## PSMC5 (26S proteasome regulatory subunit 8) in Canis lupus [A0A8C0Z0G3]

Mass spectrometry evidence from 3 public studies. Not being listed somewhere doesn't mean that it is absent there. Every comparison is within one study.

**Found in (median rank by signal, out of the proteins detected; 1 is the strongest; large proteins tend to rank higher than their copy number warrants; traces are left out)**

mammary tumor	no. 470 of 2000 (1 study)
endothelial colony-forming cells	no. 1100 of 7200 (1 study)

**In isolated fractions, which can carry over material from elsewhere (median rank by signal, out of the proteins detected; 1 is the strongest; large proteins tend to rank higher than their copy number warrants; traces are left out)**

dog uterine stromal cells, extracellular vesicles	no. 360 of 2200 (1 study)